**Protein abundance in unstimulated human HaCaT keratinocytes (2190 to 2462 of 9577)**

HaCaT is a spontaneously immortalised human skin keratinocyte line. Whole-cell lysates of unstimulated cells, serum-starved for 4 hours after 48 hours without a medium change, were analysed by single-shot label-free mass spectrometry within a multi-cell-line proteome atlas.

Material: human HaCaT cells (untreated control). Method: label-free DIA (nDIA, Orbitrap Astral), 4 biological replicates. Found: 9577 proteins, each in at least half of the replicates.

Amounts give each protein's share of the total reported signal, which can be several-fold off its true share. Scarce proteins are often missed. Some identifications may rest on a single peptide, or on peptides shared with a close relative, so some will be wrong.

| rank | gene | protein id | name | share (ppm) |
| --- | --- | --- | --- | --- |
| 2190 | MRPL37 | Q9BZE1 | Large ribosomal subunit protein mL37 | 67 |
| 2191 | H1-1 | Q02539 | Histone H1.1 | 67 |
| 2192 | EXOSC7 | Q15024 | Exosome complex component RRP42 | 67 |
| 2193 | ST14 | Q9Y5Y6 | Suppressor of tumorigenicity 14 protein | 66 |
| 2194 | NELFE | P18615 | Negative elongation factor E | 66 |
| 2195 | RETSAT | Q6NUM9 | All-trans-retinol 13,14-reductase | 66 |
| 2196 | ACSL6 | Q9UKU0 | Long-chain-fatty-acid--CoA ligase 6 | 66 |
| 2197 | AASDHPPT | Q9NRN7 | L-aminoadipate-semialdehyde dehydrogenase-phosphopantetheinyl transferase | 66 |
| 2198 | PFDN4 | Q9NQP4 | Prefoldin subunit 4 | 66 |
| 2199 | MRPS17 | Q9Y2R5 | Small ribosomal subunit protein uS17m | 66 |
| 2200 | CYSTM1 | Q9H1C7 | Cysteine-rich and transmembrane domain-containing protein 1 | 66 |
| 2201 | SART1 | O43290 | U4/U6.U5 tri-snRNP-associated protein 1 | 66 |
| 2202 | IMP4 | Q96G21 | U3 small nucleolar ribonucleoprotein protein IMP4 | 66 |
| 2203 | DNPH1 | O43598 | 5-hydroxymethyl-dUMP N-hydrolase | 66 |
| 2204 | PEX19 | P40855 | Peroxisomal biogenesis factor 19 | 66 |
| 2205 | DUSP3 | P51452 | Dual specificity protein phosphatase 3 | 66 |
| 2206 | OAS3 | Q9Y6K5 | 2'-5'-oligoadenylate synthase 3 | 66 |
| 2207 | MRPL4 | Q9BYD3 | Large ribosomal subunit protein uL4m | 66 |
| 2208 | ATP2B4 | P23634 | Plasma membrane calcium-transporting ATPase 4 | 66 |
| 2209 | CHLSN | Q9BRJ6 | Protein cholesin | 66 |
| 2210 | EPS15L1 | Q9UBC2 | Epidermal growth factor receptor substrate 15-like 1 | 66 |
| 2211 | MAPRE2 | Q15555 | Microtubule-associated protein RP/EB family member 2 | 66 |
| 2212 | RMDN3 | Q96TC7 | Regulator of microtubule dynamics protein 3 | 66 |
| 2213 | SYNJ2BP | P57105 | Synaptojanin-2-binding protein | 66 |
| 2214 | MRPL3 | P09001 | Large ribosomal subunit protein uL3m | 66 |
| 2215 | TNPO3 | Q9Y5L0 | Transportin-3 | 66 |
| 2216 | TMEM184C | Q9NVA4 | Transmembrane protein 184C | 66 |
| 2217 | MAGED2 | Q9UNF1 | Melanoma-associated antigen D2 | 66 |
| 2218 | APOOL | Q6UXV4 | MICOS complex subunit MIC27 | 66 |
| 2219 | ENSA | O43768 | Alpha-endosulfine | 66 |
| 2220 | POLD1 | P28340 | DNA polymerase delta catalytic subunit | 66 |
| 2221 | WDR11 | Q9BZH6 | WD repeat-containing protein 11 | 66 |
| 2222 | LAS1L | Q9Y4W2 | Ribosomal biogenesis protein LAS1L | 66 |
| 2223 | LARP4B | Q92615 | La-related protein 4B | 66 |
| 2224 | CTSZ | Q9UBR2 | Cathepsin Z | 65 |
| 2225 | YARS2 | Q9Y2Z4 | Tyrosine--tRNA ligase, mitochondrial | 65 |
| 2226 | LXN | Q9BS40 | Latexin | 65 |
| 2227 | GATAD2B | Q8WXI9 | Transcriptional repressor p66-beta | 65 |
| 2228 | COMMD2 | Q86X83 | COMM domain-containing protein 2 | 65 |
| 2229 | APOO | Q9BUR5 | MICOS complex subunit MIC26 | 65 |
| 2230 | DBT | P11182 | Lipoamide acyltransferase component of branched-chain alpha-keto acid dehydrogenase complex, mitochondrial | 65 |
| 2231 | GATD3 | P0DPI2 | Glutamine amidotransferase-like class 1 domain-containing protein 3, mitochondrial | 65 |
| 2232 | FN1 | P02751 | Fibronectin | 65 |
| 2233 | RPS6KA4 | O75676 | Ribosomal protein S6 kinase alpha-4 | 65 |
| 2234 | UROD | P06132 | Uroporphyrinogen decarboxylase | 65 |
| 2235 | SAP18 | O00422 | Histone deacetylase complex subunit SAP18 | 65 |
| 2236 | PPP5C | P53041 | Serine/threonine-protein phosphatase 5 | 65 |
| 2237 | KCTD12 | Q96CX2 | BTB/POZ domain-containing protein KCTD12 | 65 |
| 2238 | DHFR | P00374 | Dihydrofolate reductase | 65 |
| 2239 | KRT80 | Q6KB66 | Keratin, type II cytoskeletal 80 | 65 |
| 2240 | MIPEP | Q99797 | Mitochondrial intermediate peptidase | 65 |
| 2241 | NIFK | Q9BYG3 | MKI67 FHA domain-interacting nucleolar phosphoprotein | 65 |
| 2242 | RPP30 | P78346 | Ribonuclease P protein subunit p30 | 65 |
| 2243 | GIT1 | Q9Y2X7 | ARF GTPase-activating protein GIT1 | 65 |
| 2244 | GUK1 | Q16774 | Guanylate kinase | 65 |
| 2245 | MBD2 | Q9UBB5 | Methyl-CpG-binding domain protein 2 | 65 |
| 2246 | ANAPC7 | Q9UJX3 | Anaphase-promoting complex subunit 7 | 65 |
| 2247 | NEDD4L | Q96PU5 | E3 ubiquitin-protein ligase NEDD4-like | 65 |
| 2248 | NMT2 | O60551 | Glycylpeptide N-tetradecanoyltransferase 2 | 65 |
| 2249 | ZNRD2 | O60232 | Protein ZNRD2 | 65 |
| 2250 | AGR2 | O95994 | Anterior gradient protein 2 homolog | 65 |
| 2251 | PLD3 | Q8IV08 | 5'-3' exonuclease PLD3 | 64 |
| 2252 | PRKAG1 | P54619 | 5'-AMP-activated protein kinase subunit gamma-1 | 64 |
| 2253 | TRPC5 | Q9UL62 | Short transient receptor potential channel 5 | 64 |
| 2254 | PDXDC1 | Q6P996 | Pyridoxal-dependent decarboxylase domain-containing protein 1 | 64 |
| 2255 | DNAJC3 | Q13217 | DnaJ homolog subfamily C member 3 | 64 |
| 2256 | CKB | P12277 | Creatine kinase B-type | 64 |
| 2257 | AGFG1 | P52594 | Arf-GAP domain and FG repeat-containing protein 1 | 64 |
| 2258 | MRPL1 | Q9BYD6 | Large ribosomal subunit protein uL1m | 64 |
| 2259 | MEAK7 | Q6P9B6 | MTOR-associated protein MEAK7 | 64 |
| 2260 | CMC1 | Q7Z7K0 | COX assembly mitochondrial protein homolog | 64 |
| 2261 | DHX29 | Q7Z478 | ATP-dependent RNA helicase DHX29 | 64 |
| 2262 | PRRC2A | P48634 | Protein PRRC2A | 64 |
| 2263 | DNAJC11 | Q9NVH1 | DnaJ homolog subfamily C member 11 | 64 |
| 2264 | DDX54 | Q8TDD1 | ATP-dependent RNA helicase DDX54 | 64 |
| 2265 | COPS7A | Q9UBW8 | COP9 signalosome complex subunit 7a | 64 |
| 2266 | PGP | A6NDG6 | Glycerol-3-phosphate phosphatase | 64 |
| 2267 | PDE12 | Q6L8Q7 | 2',5'-phosphodiesterase 12 | 64 |
| 2268 | MRPL9 | Q9BYD2 | Large ribosomal subunit protein bL9m | 64 |
| 2269 | PTRH2 | Q9Y3E5 | Peptidyl-tRNA hydrolase 2, mitochondrial | 64 |
| 2270 | RAB8A | P61006 | Ras-related protein Rab-8A | 64 |
| 2271 | FXN | Q16595 | Frataxin, mitochondrial | 64 |
| 2272 | EHD2 | Q9NZN4 | EH domain-containing protein 2 | 64 |
| 2273 | DENR | O43583 | Density-regulated protein | 64 |
| 2274 | CDK5RAP3 | Q96JB5 | CDK5 regulatory subunit-associated protein 3 | 64 |
| 2275 | WDR3 | Q9UNX4 | WD repeat-containing protein 3 | 64 |
| 2276 | SRC | P12931 | Proto-oncogene tyrosine-protein kinase Src | 64 |
| 2277 | DPP9 | Q86TI2 | Dipeptidyl peptidase 9 | 64 |
| 2278 | ATP6V1F | Q16864 | V-type proton ATPase subunit F | 64 |
| 2279 | TSNAX | Q99598 | Translin-associated protein X | 64 |
| 2280 | RRP1 | P56182 | Ribosomal RNA processing protein 1 homolog A | 64 |
| 2281 | RFC3 | P40938 | Replication factor C subunit 3 | 64 |
| 2282 | SRP19 | P09132 | Signal recognition particle 19 kDa protein | 64 |
| 2283 | PKN2 | Q16513 | Serine/threonine-protein kinase N2 | 64 |
| 2284 | LRRC57 | Q8N9N7 | Leucine-rich repeat-containing protein 57 | 64 |
| 2285 | CERS2 | Q96G23 | Ceramide synthase 2 | 63 |
| 2286 | FBP1 | P09467 | Fructose-1,6-bisphosphatase 1 | 63 |
| 2287 | CHURC1 | Q8WUH1 | Protein Churchill | 63 |
| 2288 | NCAPG | Q9BPX3 | Condensin complex subunit 3 | 63 |
| 2289 | THOC3 | Q96J01 | THO complex subunit 3 | 63 |
| 2290 | PARN | O95453 | Poly(A)-specific ribonuclease PARN | 63 |
| 2291 | DHRS1 | Q96LJ7 | Dehydrogenase/reductase SDR family member 1 | 63 |
| 2292 | ALG8 | Q9BVK2 | Dolichyl pyrophosphate Glc1Man9GlcNAc2 alpha-1,3-glucosyltransferase | 63 |
| 2293 | NOL7 | Q9UMY1 | U3 small nucleolar RNA-associated protein NOL7 | 63 |
| 2294 | HMOX2 | P30519 | Heme oxygenase 2 | 63 |
| 2295 | SELENOI | Q9C0D9 | Ethanolaminephosphotransferase 1 | 63 |
| 2296 | PICALM | Q13492 | Phosphatidylinositol-binding clathrin assembly protein | 63 |
| 2297 | PLXNB2 | O15031 | Plexin-B2 | 63 |
| 2298 | NDUFA11 | Q86Y39 | NADH dehydrogenase [ubiquinone] 1 alpha subcomplex subunit 11 | 63 |
| 2299 | NDUFS4 | O43181 | NADH dehydrogenase [ubiquinone] iron-sulfur protein 4, mitochondrial | 63 |
| 2300 | LAMTOR5 | O43504 | Ragulator complex protein LAMTOR5 | 63 |
| 2301 | CHP1 | Q99653 | Calcineurin B homologous protein 1 | 63 |
| 2302 | SYNE2 | Q8WXH0 | Nesprin-2 | 63 |
| 2303 | SZRD1 | Q7Z422 | SUZ RNA-binding domain-containing | 63 |
| 2304 | YIF1A | O95070 | Protein YIF1A | 63 |
| 2305 | ACAA1 | P09110 | 3-ketoacyl-CoA thiolase, peroxisomal | 63 |
| 2306 | MCCC2 | Q9HCC0 | Methylcrotonoyl-CoA carboxylase beta chain, mitochondrial | 62 |
| 2307 | PRPF31 | Q8WWY3 | U4/U6 small nuclear ribonucleoprotein Prp31 | 62 |
| 2308 | DSC2 | Q02487 | Desmocollin-2 | 62 |
| 2309 | PIH1D1 | Q9NWS0 | PIH1 domain-containing protein 1 | 62 |
| 2310 | CUL2 | Q13617 | Cullin-2 | 62 |
| 2311 | LSG1 | Q9H089 | Large subunit GTPase 1 homolog | 62 |
| 2312 | DDX60 | Q8IY21 | Probable ATP-dependent RNA helicase DDX60 | 62 |
| 2313 | CHMP1A | Q9HD42 | Charged multivesicular body protein 1a | 62 |
| 2314 | EXOSC8 | Q96B26 | Exosome complex component RRP43 | 62 |
| 2315 | SYMPK | Q92797 | Symplekin | 62 |
| 2316 | DNTTIP2 | Q5QJE6 | Deoxynucleotidyltransferase terminal-interacting protein 2 | 62 |
| 2317 | ISG15 | P05161 | Ubiquitin-like protein ISG15 | 62 |
| 2318 | LIG3 | P49916 | DNA ligase 3 | 62 |
| 2319 | SNX6 | Q9UNH7 | Sorting nexin-6 | 62 |
| 2320 | MACROH2A2 | Q9P0M6 | Core histone macro-H2A.2 | 62 |
| 2321 | NRBP1 | Q9UHY1 | Nuclear receptor-binding protein | 62 |
| 2322 | MTCH1 | Q9NZJ7 | Mitochondrial carrier homolog 1 | 62 |
| 2323 | ADD1 | P35611 | Alpha-adducin | 62 |
| 2324 | NUDT2 | P50583 | Bis(5'-nucleosyl)-tetraphosphatase [asymmetrical] | 62 |
| 2325 | FKBP15 | Q5T1M5 | FK506-binding protein 15 | 62 |
| 2326 | STAT6 | P42226 | Signal transducer and activator of transcription 6 | 62 |
| 2327 | ATP6V0A1 | Q93050 | V-type proton ATPase 116 kDa subunit a 1 | 62 |
| 2328 | VAC14 | Q08AM6 | Protein VAC14 homolog | 62 |
| 2329 | MRPL50 | Q8N5N7 | Large ribosomal subunit protein mL50 | 62 |
| 2330 | NKRF | O15226 | NF-kappa-B-repressing factor | 62 |
| 2331 | CTBP1 | Q13363 | C-terminal-binding protein 1 | 62 |
| 2332 | MAIP1 | Q8WWC4 | m-AAA protease-interacting protein 1, mitochondrial | 62 |
| 2333 | ADD2 | P35612 | Beta-adducin | 62 |
| 2334 | CLU | P10909 | Clusterin | 62 |
| 2335 | CARS2 | Q9HA77 | Probable cysteine--tRNA ligase, mitochondrial | 62 |
| 2336 | GOLT1B | Q9Y3E0 | Vesicle transport protein GOT1B | 62 |
| 2337 | H3C15 | Q71DI3 | Histone H3.2 | 62 |
| 2338 | TOMM7 | Q9P0U1 | Mitochondrial import receptor subunit TOM7 homolog | 61 |
| 2339 | SDC4 | P31431 | Syndecan-4 | 61 |
| 2340 | CDC27 | P30260 | Cell division cycle protein 27 homolog | 61 |
| 2341 | SNAP29 | O95721 | Synaptosomal-associated protein 29 | 61 |
| 2342 | NXF1 | Q9UBU9 | Nuclear RNA export factor 1 | 61 |
| 2343 | ELP1 | O95163 | Elongator complex protein 1 | 61 |
| 2344 | CKM | P06732 | Creatine kinase M-type | 61 |
| 2345 | GAR1 | Q9NY12 | H/ACA ribonucleoprotein complex subunit 1 | 61 |
| 2346 | PSMB8 | P28062 | Proteasome subunit beta type-8 | 61 |
| 2347 | EFL1 | Q7Z2Z2 | Elongation factor-like GTPase 1 | 61 |
| 2348 | SNX12 | Q9UMY4 | Sorting nexin-12 | 61 |
| 2349 | EPB41L2 | O43491 | Band 4.1-like protein 2 | 61 |
| 2350 | PCYT1A | P49585 | Choline-phosphate cytidylyltransferase A | 61 |
| 2351 | ACY1 | Q03154 | Aminoacylase-1 | 61 |
| 2352 | ABHD11 | Q8NFV4 | sn-1-specific diacylglycerol lipase ABHD11 | 61 |
| 2353 | PAPOLA | P51003 | Poly(A) polymerase alpha | 61 |
| 2354 | WASL | O00401 | Actin nucleation-promoting factor WASL | 61 |
| 2355 | IMPDH1 | P20839 | Inosine-5'-monophosphate dehydrogenase 1 | 61 |
| 2356 | WNK3 | Q9BYP7 | Serine/threonine-protein kinase WNK3 | 61 |
| 2357 | MVK | Q03426 | Mevalonate kinase | 61 |
| 2358 | ALDH16A1 | Q8IZ83 | Aldehyde dehydrogenase family 16 member A1 | 61 |
| 2359 | PTPN6 | P29350 | Tyrosine-protein phosphatase non-receptor type 6 | 61 |
| 2360 | MCFD2 | Q8NI22 | Multiple coagulation factor deficiency protein 2 | 61 |
| 2361 | ZMPSTE24 | O75844 | CAAX prenyl protease 1 homolog | 61 |
| 2362 | RAB13 | P51153 | Ras-related protein Rab-13 | 61 |
| 2363 | CSTF1 | Q05048 | Cleavage stimulation factor subunit 1 | 61 |
| 2364 | POLR2C | P19387 | DNA-directed RNA polymerase II subunit RPB3 | 61 |
| 2365 | ILVBL | A1L0T0 | 2-hydroxyacyl-CoA lyase 2 | 61 |
| 2366 | OSTC | Q9NRP0 | Oligosaccharyltransferase complex subunit OSTC | 61 |
| 2367 | FLOT1 | O75955 | Flotillin-1 | 60 |
| 2368 | MAPK14 | Q16539 | Mitogen-activated protein kinase 14 | 60 |
| 2369 | TRMT5 | Q32P41 | tRNA (guanine(37)-N(1))-methyltransferase | 60 |
| 2370 | DNAJC2 | Q99543 | DnaJ homolog subfamily C member 2 | 60 |
| 2371 | MRPL2 | Q5T653 | Large ribosomal subunit protein uL2m | 60 |
| 2372 | LEO1 | Q8WVC0 | RNA polymerase-associated protein LEO1 | 60 |
| 2373 | PITHD1 | Q9GZP4 | PITH domain-containing protein 1 | 60 |
| 2374 | MTA3 | Q9BTC8 | Metastasis-associated protein MTA3 | 60 |
| 2375 | IVD | P26440 | Isovaleryl-CoA dehydrogenase, mitochondrial | 60 |
| 2376 | RAB3GAP2 | Q9H2M9 | Rab3 GTPase-activating protein non-catalytic subunit | 60 |
| 2377 | EPS15 | P42566 | Epidermal growth factor receptor substrate 15 | 60 |
| 2378 | RPA2 | P15927 | Replication protein A 32 kDa subunit | 60 |
| 2379 | PUS7 | Q96PZ0 | Pseudouridylate synthase 7 homolog | 60 |
| 2380 | ECHDC1 | Q9NTX5 | Ethylmalonyl-CoA decarboxylase | 60 |
| 2381 | KDSR | Q06136 | 3-ketodihydrosphingosine reductase | 60 |
| 2382 | NDUFAF3 | Q9BU61 | NADH dehydrogenase [ubiquinone] 1 alpha subcomplex assembly factor 3 | 60 |
| 2383 | NFU1 | Q9UMS0 | NFU1 iron-sulfur cluster scaffold homolog, mitochondrial | 60 |
| 2384 | FAF1 | Q9UNN5 | FAS-associated factor 1 | 60 |
| 2385 | EIF2B5 | Q13144 | Translation initiation factor eIF2B subunit epsilon | 60 |
| 2386 | APOL4 | Q9BPW4 | Apolipoprotein L4 | 60 |
| 2387 | GTF2B | Q00403 | Transcription initiation factor IIB | 60 |
| 2388 | PPIE | Q9UNP9 | Peptidyl-prolyl cis-trans isomerase E | 60 |
| 2389 | MTOR | P42345 | Serine/threonine-protein kinase mTOR | 60 |
| 2390 | ROCK1 | Q13464 | Rho-associated protein kinase 1 | 60 |
| 2391 | ABI1 | Q8IZP0 | Abl interactor 1 | 60 |
| 2392 | SCARB2 | Q14108 | Lysosome membrane protein 2 | 60 |
| 2393 | TKTL2 | Q9H0I9 | Transketolase-like protein 2 | 60 |
| 2394 | MRPL18 | Q9H0U6 | Large ribosomal subunit protein uL18m | 60 |
| 2395 | LAMTOR3 | Q9UHA4 | Ragulator complex protein LAMTOR3 | 60 |
| 2396 | SPTLC2 | O15270 | Serine palmitoyltransferase 2 | 60 |
| 2397 | TUBA3C/TUBA3D | P0DPH7 | Tubulin alpha-3C chain | 60 |
| 2398 | SEC13 | P55735 | Protein SEC13 homolog | 60 |
| 2399 | MCU | Q8NE86 | Calcium uniporter protein, mitochondrial | 60 |
| 2400 | EXOC3 | O60645 | Exocyst complex component 3 | 60 |
| 2401 | UAP1 | Q16222 | UDP-N-acetylhexosamine pyrophosphorylase | 60 |
| 2402 | RBM34 | P42696 | RNA-binding protein 34 | 59 |
| 2403 | RRP9 | O43818 | U3 small nucleolar RNA-interacting protein 2 | 59 |
| 2404 | PITRM1 | Q5JRX3 | Presequence protease, mitochondrial | 59 |
| 2405 | MYO18A | Q92614 | Unconventional myosin-XVIIIa | 59 |
| 2406 | EIF2B4 | Q9UI10 | Translation initiation factor eIF2B subunit delta | 59 |
| 2407 | LAMTOR4 | Q0VGL1 | Ragulator complex protein LAMTOR4 | 59 |
| 2408 | GMDS | O60547 | GDP-mannose 4,6 dehydratase | 59 |
| 2409 | PRAF2 | O60831 | PRA1 family protein 2 | 59 |
| 2410 | PPP4C | P60510 | Serine/threonine-protein phosphatase 4 catalytic subunit | 59 |
| 2411 | YTHDF2 | Q9Y5A9 | YTH domain-containing family protein 2 | 59 |
| 2412 | KIF23 | Q02241 | Kinesin-like protein KIF23 | 59 |
| 2413 | LSM8 | O95777 | U6 snRNA-associated Sm-like protein LSm8 | 59 |
| 2414 | POLR2H | P52434 | DNA-directed RNA polymerases I, II, and III subunit RPABC3 | 59 |
| 2415 | COL6A3 | P12111 | Collagen alpha-3(VI) chain | 59 |
| 2416 | DNASE2 | O00115 | Deoxyribonuclease-2-alpha | 59 |
| 2417 | PPP2R5D | Q14738 | Serine/threonine-protein phosphatase 2A 56 kDa regulatory subunit delta isoform | 59 |
| 2418 | HMBS | P08397 | Porphobilinogen deaminase | 59 |
| 2419 | SYAP1 | Q96A49 | Synapse-associated protein 1 | 59 |
| 2420 | VAMP7 | P51809 | Vesicle-associated membrane protein 7 | 59 |
| 2421 | GBF1 | Q92538 | Golgi-specific brefeldin A-resistance guanine nucleotide exchange factor 1 | 59 |
| 2422 | FANCI | Q9NVI1 | Fanconi anemia group I protein | 59 |
| 2423 | DHX8 | Q14562 | ATP-dependent RNA helicase DHX8 | 59 |
| 2424 | GMFB | P60983 | Glia maturation factor beta | 59 |
| 2425 | MMAB | Q96EY8 | Corrinoid adenosyltransferase MMAB | 59 |
| 2426 | PPP4R3A | Q6IN85 | Serine/threonine-protein phosphatase 4 regulatory subunit 3A | 59 |
| 2427 | VWA8 | A3KMH1 | von Willebrand factor A domain-containing protein 8 | 59 |
| 2428 | RBMS1 | P29558 | RNA-binding motif, single-stranded-interacting protein 1 | 59 |
| 2429 | MRPL39 | Q9NYK5 | Large ribosomal subunit protein mL39 | 59 |
| 2430 | AFAP1L2 | Q8N4X5 | Actin filament-associated protein 1-like 2 | 59 |
| 2431 | LSM14B | Q9BX40 | Protein LSM14 homolog B | 59 |
| 2432 | CSTF3 | Q12996 | Cleavage stimulation factor subunit 3 | 58 |
| 2433 | PPP2R1B | P30154 | Serine/threonine-protein phosphatase 2A 65 kDa regulatory subunit A beta isoform | 58 |
| 2434 | NHSL3 | Q9P206 | NHS-like protein 3 | 58 |
| 2435 | PPP2R5E | Q16537 | Serine/threonine-protein phosphatase 2A 56 kDa regulatory subunit epsilon isoform | 58 |
| 2436 | DFFA | O00273 | DNA fragmentation factor subunit alpha | 58 |
| 2437 | SMARCD2 | Q92925 | SWI/SNF-related matrix-associated actin-dependent regulator of chromatin subfamily D member 2 | 58 |
| 2438 | PPIL1 | Q9Y3C6 | Peptidyl-prolyl cis-trans isomerase-like 1 | 58 |
| 2439 | TMED5 | Q9Y3A6 | Transmembrane emp24 domain-containing protein 5 | 58 |
| 2440 | DNAJC10 | Q8IXB1 | DnaJ homolog subfamily C member 10 | 58 |
| 2441 | PIK3C2A | O00443 | Phosphatidylinositol 4-phosphate 3-kinase C2 domain-containing subunit alpha | 58 |
| 2442 | AACS | Q86V21 | Acetoacetyl-CoA synthetase | 58 |
| 2443 | UTP14A | Q9BVJ6 | U3 small nucleolar RNA-associated protein 14 homolog A | 58 |
| 2444 | MMUT | P22033 | Methylmalonyl-CoA mutase, mitochondrial | 58 |
| 2445 | UBE2Z | Q9H832 | Ubiquitin-conjugating enzyme E2 Z | 58 |
| 2446 | SURF6 | O75683 | Surfeit locus protein 6 | 58 |
| 2447 | TSEN34 | Q9BSV6 | tRNA-splicing endonuclease subunit Sen34 | 58 |
| 2448 | GSTZ1 | O43708 | Maleylacetoacetate isomerase | 58 |
| 2449 | MRPL16 | Q9NX20 | Large ribosomal subunit protein uL16m | 58 |
| 2450 | COMMD4 | Q9H0A8 | COMM domain-containing protein 4 | 58 |
| 2451 | CUL5 | Q93034 | Cullin-5 | 58 |
| 2452 | ALG2 | Q9H553 | Alpha-1,3/1,6-mannosyltransferase ALG2 | 58 |
| 2453 | PDS5A | Q29RF7 | Sister chromatid cohesion protein PDS5 homolog A | 58 |
| 2454 | GNG5 | P63218 | Guanine nucleotide-binding protein G(I)/G(S)/G(O) subunit gamma-5 | 58 |
| 2455 | COA3 | Q9Y2R0 | Cytochrome c oxidase assembly factor 3 homolog, mitochondrial | 58 |
| 2456 | ERAP1 | Q9NZ08 | Endoplasmic reticulum aminopeptidase 1 | 58 |
| 2457 | RGPD4 | Q7Z3J3 | RanBP2-like and GRIP domain-containing protein 4 | 58 |
| 2458 | LEMD3 | Q9Y2U8 | Inner nuclear membrane protein Man1 | 58 |
| 2459 | NAE1 | Q13564 | NEDD8-activating enzyme E1 regulatory subunit | 58 |
| 2460 | ID1 | P41134 | DNA-binding protein inhibitor ID-1 | 58 |
| 2461 | PTER | Q96BW5 | N-acetyltaurine hydrolase | 57 |
| 2462 | PLPBP | O94903 | Pyridoxal phosphate homeostasis protein | 57 |